Proteins co-purifying with HA-tagged ZKSCAN3 from mouse embryonic stem cells

ZKSCAN3 is a mouse zinc finger transcription factor that carries a KRAB domain, a SCAN domain and a set of C2H2 zinc fingers. The study describes it as a repressor of enhancers that works without building heterochromatin. Here HA-tagged full-length ZKSCAN3 was overexpressed in mouse embryonic stem cells and pulled down with an anti-HA antibody. The comparison is an anti-HA pull-down from cells expressing GFP instead, so proteins enriched in the ZKSCAN3 sample are candidate interaction partners.

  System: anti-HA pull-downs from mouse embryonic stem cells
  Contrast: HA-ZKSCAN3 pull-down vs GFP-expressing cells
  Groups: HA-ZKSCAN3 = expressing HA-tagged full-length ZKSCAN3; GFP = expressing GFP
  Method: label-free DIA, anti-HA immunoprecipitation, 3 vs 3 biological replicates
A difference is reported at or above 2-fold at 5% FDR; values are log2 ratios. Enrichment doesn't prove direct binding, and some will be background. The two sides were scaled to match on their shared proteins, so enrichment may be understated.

Of 403 proteins compared, 12 were enriched.

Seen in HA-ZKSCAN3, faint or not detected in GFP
  Zkscan3, Zinc finger protein with KRAB and SCAN domains 3 [Q91VW9]: 3/3 replicates
  Znf24, Zinc finger protein 24 [Q91VN1]: 3/3 replicates
  Traf7, E3 ubiquitin-protein ligase TRAF7 [Q922B6]: 3/3 replicates
  Ybx1/Ybx3/Ybx2, Y-box-binding protein 1 [P62960]: 3/3 replicates
  Vars1, Valine--tRNA ligase [Q9Z1Q9]: 3/3 replicates
  Rpn1, Dolichyl-diphosphooligosaccharide--protein glycosyltransferase subunit 1 [Q91YQ5]: 3/3 replicates
  Tardbp, TAR DNA-binding protein 43 [Q921F2]: 3/3 replicates
  Kif2c, Kinesin-like protein KIF2C [Q922S8]: 3/3 replicates
  G3bp1, Ras GTPase-activating protein-binding protein 1 [P97855]: 3/3 replicates
  Eif3l, Eukaryotic translation initiation factor 3 subunit L [Q8QZY1]: 3/3 replicates
  Zscan10, Zinc finger and SCAN domain-containing protein 10 [Q3URR7]: 3/3 replicates
  Ssb, Lupus La protein homolog [P32067]: 3/3 replicates

ZKSCAN3 itself heads the list, and two other SCAN-domain proteins, ZNF24 and ZSCAN10, were detected only alongside it. This fits the known tendency of SCAN domains to pair with one another. RNA-binding proteins such as Y-box proteins, TDP-43, G3BP1 and La, along with translation factors, often turn up in pull-downs like this and may be bound indirectly through RNA rather than directly.